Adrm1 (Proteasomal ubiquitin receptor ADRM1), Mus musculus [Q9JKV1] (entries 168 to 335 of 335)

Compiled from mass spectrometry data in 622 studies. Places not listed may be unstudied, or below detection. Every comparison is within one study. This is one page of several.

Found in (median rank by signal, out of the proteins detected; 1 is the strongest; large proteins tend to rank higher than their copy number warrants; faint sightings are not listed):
• distal colon  no. 2000 of 6000 (1 study)
• 2-cell embryo  no. 1000 of 1500 (1 study)
• heart  no. 1700 of 4300 (22 studies, middle half 1400 to 2300)
• pericytes  no. 1900 of 5000 (1 study)
• bone marrow-derived macrophages  no. 1700 of 4300 (12 studies, middle half 1400 to 2000)
• C2C12 myotubes  no. 1600 of 3700 (4 studies, 1100 to 2900)
• back skin  no. 1600 of 3600 (1 study)
• Hoxb8-derived neutrophils  no. 1700 of 3900 (1 study)
• colon absorptive progenitor cells  no. 1100 of 1600 (1 study)
• circle of Willis  no. 1700 of 4000 (1 study)
• lens fiber cells  no. 1300 of 2400 (1 study)
• cecum  no. 1700 of 4200 (1 study)
• brown adipose tissue  no. 2000 of 5300 (6 studies, 1700 to 3600)
• LM3 cells  no. 2000 of 5800 (1 study)
• right ventricle  no. 1900 of 5000 (2 studies, 1600 to 2200)
• head  no. 2100 of 5800 (1 study)
• right atrium  no. 2000 of 5500 (2 studies, 1700 to 2300)
• colon  no. 1900 of 4800 (7 studies, 540 to 3900)
• mIMCD-3 cells  no. 1900 of 4700 (1 study)
• CLU177 cells  no. 1800 of 4100 (1 study)
• femur  no. 2200 of 6200 (1 study)
• intestinal organoids  no. 1900 of 4600 (3 studies, 1600 to 2500)
• C2C12 cells  no. 2200 of 6100 (2 studies, 1200 to 3100)
• Ba/F3 cells  no. 1800 of 4300 (2 studies, 1500 to 2200)
• gonadal white adipocytes  no. 2400 of 7600 (1 study)
• proximal colon  no. 2100 of 5900 (1 study)
• gastrocnemius muscle  no. 1600 of 3400 (5 studies, 960 to 2200)
• metaphase II oocytes  no. 1100 of 1600 (1 study)
• full-grown oocytes  no. 1700 of 3400 (1 study)
• kidney glomerulus  no. 2700 of 8800 (1 study)
• spleen  no. 2300 of 6300 (12 studies, middle half 1600 to 2700)
• astrocytes  no. 2400 of 6800 (2 studies, 490 to 4200)
• corpus callosum  no. 2000 of 5100 (2 studies, 1600 to 2500)
• left ventricle  no. 2000 of 4900 (4 studies, 1700 to 2900)
• prostate  no. 1600 of 3100 (2 studies, 1400 to 1800)
• frontal cortex  no. 2100 of 5400 (2 studies, 1800 to 2400)
• oocytes and preimplantation embryos  no. 1500 of 2600 (1 study)
• kidney cortex  no. 1200 of 1800 (1 study)
• lung neutrophils  no. 1900 of 4200 (1 study)
• hippocampus  no. 2000 of 4900 (28 studies, middle half 1600 to 2600)
• lymph node fibroblastic reticular cells  no. 1500 of 2800 (1 study)
• liver sinusoidal endothelial cells  no. 2400 of 6500 (1 study)
• cerebellum  no. 2300 of 6300 (6 studies, 1400 to 4100)
• hepatoma cells  no. 2700 of 8600 (1 study)
• synovial fluid cells  no. 1700 of 3100 (1 study)
• RAW264.7 cells (Mus musculus with Streptococcus suis)  no. 1600 of 2800 (1 study)
• cardiac outflow tract  no. 2400 of 6200 (1 study)
• intestinal epithelial cells  no. 2600 of 7300 (1 study)
• bone marrow  no. 2600 of 7600 (2 studies, 2400 to 2900)
• spinal cord  no. 1800 of 3400 (4 studies, 900 to 2100)
• brain  no. 2300 of 5800 (33 studies, middle half 1600 to 2800)
• T-cell blasts  no. 2000 of 4100 (1 study)
• prefrontal cortex  no. 2300 of 5600 (4 studies, 2000 to 3200)
• Pfa1 cells  no. 2000 of 4100 (1 study)
• cortical cultures  no. 2000 of 4200 (1 study)
• pelvis  no. 2400 of 6100 (1 study)
• cortex  no. 2300 of 5400 (2 studies, 2000 to 2600)
• striatum  no. 2400 of 6100 (6 studies, 1800 to 2900)
• glomerulus  no. 2000 of 4200 (3 studies, 650 to 2700)
• AML cells  no. 2300 of 5600 (1 study)
• retina  no. 1700 of 3100 (13 studies, middle half 1300 to 2000)
• spinal cord stem cell cultures  no. 2200 of 4900 (1 study)
• hypothalamus  no. 2200 of 4800 (4 studies, 1100 to 3300)
• preosteoclasts  no. 2400 of 5600 (1 study)
• NCU10K cells  no. 1900 of 3600 (1 study)
• spinal cord neural stem cells  no. 2400 of 5400 (1 study)
• cortical thymic epithelial cells  no. 1800 of 2900 (1 study)
• reprogrammed hepatocytes  no. 2000 of 3800 (1 study)
• bone marrow neutrophils  no. 2000 of 3800 (2 studies, 2000 to 2100)
• cortical neurons (Mus musculus with West Nile virus)  no. 2300 of 4800 (1 study)
• pulmonary artery smooth muscle cells  no. 1500 of 2200 (1 study)
• alveolar macrophages  no. 2100 of 4000 (1 study)
• cortical cultures (Mus musculus with Human alphaherpesvirus 1)  no. 2100 of 4100 (1 study)
• forebrain excitatory neurons  no. 2300 of 4700 (1 study)
• lung fibroblasts  no. 2800 of 7100 (1 study)
• peripheral nerve  no. 1800 of 2900 (1 study)
• cerebral cortex  no. 2700 of 6500 (10 studies, middle half 2300 to 3500)
• large intestine  no. 2900 of 7300 (1 study)
• activated CD4+ T cells  no. 2300 of 4600 (2 studies, 2300 to 2400)
• colon epithelial cells  no. 2700 of 5800 (4 studies, 1200 to 3800)
• forebrain  no. 3100 of 7600 (1 study)
• calvaria  no. 2400 of 4600 (1 study)
• pancreatic epithelial cells  no. 2600 of 5400 (1 study)
• heart infarct border zone  no. 1900 of 2900 (1 study)
• glomeruli  no. 3600 of 9700 (1 study)
• immortalized bone marrow-derived macrophages  no. 2500 of 4600 (2 studies, 1000 to 4000)
• forearm bone  no. 3000 of 6400 (1 study)
• BMA3.1A7 cells  no. 2800 of 5500 (1 study)
• aorta  no. 2600 of 4800 (1 study)
• liver endothelial cells  no. 2500 of 4100 (1 study)
• alveolar type 2 cells  no. 2400 of 3700 (1 study)
• dentate gyrus granule cell layer  no. 2500 of 3700 (1 study)
• induced regulatory T cells  no. 2500 of 3800 (1 study)
• small intestine epithelium  no. 3000 of 4900 (1 study)
• kidney tubules  no. 3600 of 6100 (2 studies, 2800 to 4400)
• adipose tissue  no. 4100 of 6500 (1 study)
• splenic red pulp macrophages  no. 4200 of 6400 (1 study)

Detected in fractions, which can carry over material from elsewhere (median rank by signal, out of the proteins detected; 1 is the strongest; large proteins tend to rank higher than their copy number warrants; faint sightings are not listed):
• cortical neurons, membranes  no. 310 of 1900 (1 study)
• stem cells, chromatin  no. 560 of 4300 (1 study)
• macrophages, ribosomes  no. 350 of 1400 (1 study)
• bone marrow, cytoplasm  no. 960 of 7300 (1 study)
• small intestinal epithelial cells, cytosol  no. 790 of 4900 (1 study)
• neocortex, 80S ribosomes  no. 550 of 2200 (1 study)
• MH-S cells, extracellular vesicles  no. 770 of 4300 (1 study)
• bone marrow-derived dendritic cells, phagosomes  no. 600 of 2300 (1 study)
• heart left ventricle, soluble fraction  no. 810 of 3800 (1 study)
• bone marrow neutrophils, neutrophil extracellular traps  no. 920 of 4600 (1 study)
• hepatic stellate cells, cytosol  no. 770 of 3100 (1 study)
• liver, post-nuclear supernatant  no. 890 of 3800 (1 study)
• mesothelial cells, cytosol  no. 960 of 4200 (1 study)
• C2C12 cells, nucleus  no. 1200 of 5800 (1 study)
• cancer-associated fibroblasts, culture medium  no. 930 of 3400 (1 study)
• gonadal white adipocytes, culture medium  no. 1300 of 6900 (1 study)
• embryonic stem cells, cytosol  no. 940 of 3300 (1 study)
• cortical neuron soma, soma  no. 1200 of 5800 (1 study)
• bone marrow neutrophils, neutrophil extracellular traps (Mus musculus with SFTS virus)  no. 1100 of 4200 (1 study)
• retina, membranes  no. 1100 of 4200 (1 study)
• embryonic stem cells, nucleus  no. 1200 of 4200 (1 study)
• cerebral cortex, cytosol  no. 1700 of 8200 (1 study)
• hippocampus, cytosol  no. 1700 of 7800 (1 study)
• hippocampus, synaptosomes  no. 1400 of 5000 (1 study)
• liver, cytoplasm  no. 1800 of 6600 (1 study)
• bone marrow, membranes  no. 2100 of 8500 (1 study)

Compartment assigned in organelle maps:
• proteasome  E14TG2a cells

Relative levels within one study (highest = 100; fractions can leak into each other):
• blastocyst 100, morula 68, germinal vesicle oocytes 43, 1-cell embryo 35, down to metaphase II oocytes 24
• spleen 100, liver 62, lung 60, kidney 53, down to heart 36
• thymus 100, spleen 42
• BV-2 cells 100, cultured microglia 90, microglia 50
• skeletal muscle 100, heart 76, brain 58, gonadal adipose tissue 48, down to liver 14
• paw skin 100, dorsal root ganglion 55, dorsal spinal cord 41, sciatic nerve 40
• fractions of neural stem cells: cytosol 100, whole 49, nucleus 8
• fractions of 4T1 cells: 2800 g pellet 100, blebbisomes 96, large extracellular vesicles 94, small extracellular vesicles 84, down to motile vesicles 34

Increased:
• LPS + IL-4 stimulation vs naive, in primary B cells from mouse lymph nodes, activated in culture: 1.6× (n=3)
• blastocyst vs full-grown oocyte, in blastocysts from C57BL/6J female x PWK/PhJ male mice, cultured in vitro from 8-cell embryos vs full-grown oocytes of C57BL/6J female mice: 2.1× (n=2)
• CD3/CD28 stimulation for 48 h vs not stimulated, Foxk1 knockout, in CD8+ T cells from wild-type mice: 1.8× (n=4)
• cardiac-specific Cox10 knockout vs wild type, in heart of young mice: 1.4× (n=5)
• Pam3CSK4 (100 ng/mL, 6 h) vs untreated, in immortalized bone-marrow-derived macrophages from mice: 6.4× (n=3)
• transfected Kdo2-lipid A (1 ng/mL, 24 h) vs untreated, in immortalized bone-marrow-derived macrophages from mice: 5.5× (n=3)
• Pam3CSK4 priming then transfected Kdo2-lipid A vs untreated, in immortalized bone-marrow-derived macrophages from mice: 5.5× (n=3)
• Pam3CSK4 priming then transfected lipid IVa vs untreated, in immortalized bone-marrow-derived macrophages from mice: 5.3× (n=3)
• hepatocyte-specific Atg7 knockout vs control, in cytoplasmic fraction of livers from 3-month-old C57BL/6 mice: 1.5×
• morula vs 8-cell embryo, in mouse oocytes and pre-implantation embryos, zona pellucida removed: 2× (n=2)
• 14-week-old vs 4-week-old females, in paw skin (dermis and epidermis) of C57BL/6J mice: 1.7× (n=4)
• high-fat diet vs control diet, in subcutaneous white adipose tissue of adult male C57BL/6 mice: 1.5× (n=6)

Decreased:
• anti-CD40 + IL-4 (40 h) vs naive, in B cells purified from lymph nodes of adult C57BL/6 mice: 1.7× (n=3)
• anti-IgM + IL-4 (40 h) vs naive, in B cells purified from lymph nodes of adult C57BL/6 mice: 1.6× (n=3)
• 4 weeks vs 1 week of age, in brain of C57BL/6J mice: 1.7× (n=9)
• CRM12 C. rodentium-attached cells (6 dpi) vs uninfected, in EpCAM+ colonic epithelial cells sorted from distal colon of C57BL/6 mice: 1.4× (n=3)
• Beng50 vs untreated, wild-type cells, in cultured mouse cells with wild-type ZNG1: 1.5× (n=4)
• RAPIDASH eluate vs sucrose cushion pellet, in ribosome-associated proteins enriched by RAPIDASH from mouse E14 embryonic stem cells vs ribosome-containing sucrose cushion pellet from mouse E14 embryonic stem cells: 2.4× (n=3)
• postnatal day 30 vs postnatal day 1, wild type, in whole lenses of postnatal day 30 C57BL/6J mice vs whole lenses of postnatal day 1 C57BL/6J mice: 1.5× (n=3)
• E15.5 vs E14, in neocortex lysate of CD-1 mice: 1.6× (n=3)

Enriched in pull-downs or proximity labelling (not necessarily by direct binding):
• TUBA4A pull-down vs GFP alone, in affinity pull-downs from cultured mouse cells: 2.7× (n=8)
• FLAG-Eif4a2 PTC pull-down vs empty FLAG vector, in anti-FLAG pull-downs from Eif4a2-knockout mouse embryonic stem cells: 4.2× (n=3)
• cilia-targeted BioID2 vs BioID2 alone, in Dlg1 knockout cells, in streptavidin pull-downs from mouse IMCD3 cells expressing BioID2 fusion constructs: 2× (n=6, technical repeats)

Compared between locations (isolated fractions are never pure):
• MoVes vs small EVs, in extracellular vesicles from mouse 4T1 breast cancer cells: 2.1× lower (n=3)
• MoVes vs large EVs, in extracellular vesicles from mouse 4T1 breast cancer cells: 3.2× lower (n=3)
• liver vs brain, in Mus musculus: 1.7× higher (n=2)
• lung vs liver, in Mus musculus membranes: 2× higher (n=3)
• nucleus vs whole cell input, in mouse neural stem cells: 6.3× lower (n=4)
• nucleus vs cytosol, in mouse neural stem cells: 13× lower (n=4)
• exosomes vs parental cell lysate, in Mus musculus T-cell blasts: 10× lower (n=3)
• thymus vs spleen, in Mus musculus: 2× higher (n=3)

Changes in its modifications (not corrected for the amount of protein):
• S211 phosphorylation (Q9JKV1): JAK2 V617F vs wild-type JAK2, both untreated, in mouse Ba/F3 pro-B cells expressing JAK2: 1.9× lower (n=4)
• S211 phosphorylation (Q9JKV1): EPO vs untreated, wild-type JAK2, in mouse Ba/F3 pro-B cells expressing JAK2: 1.7× lower (n=4)
• S213 phosphorylation (Q9JKV1): 6 h of epiblast-like cell induction vs untreated, in mouse embryonic stem cells (E14TG2a) differentiated towards epiblast-like cells: quantified only in 6 h (n=4)
• S405 phosphorylation (Q9JKV1): long-acting glucagon analogue vs vehicle, chow diet, in liver of mice: 1.7× higher (n=4)
• T217 phosphorylation (Q9JKV1): Ybx1 shRNA knockdown vs non-targeting shRNA, in mouse Ba/F3 pro-B cells expressing JAK2 V617F: 4.7× higher (n=4)